**EHHADH enoyl-CoA, hydratase/3-hydroxyacyl CoA dehydrogenase, Equus caballus**

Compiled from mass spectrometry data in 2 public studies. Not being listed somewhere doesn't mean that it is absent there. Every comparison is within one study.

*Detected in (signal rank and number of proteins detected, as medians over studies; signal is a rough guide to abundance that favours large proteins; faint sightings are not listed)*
left ventricle: no. 1400 of 4500 (1 study)
endometrium: no. 1100 of 2000 (1 study)
right ventricle: no. 1700 of 4600 (1 study)
left atrium: no. 1700 of 4500 (1 study)
right atrium: no. 1900 of 4800 (1 study)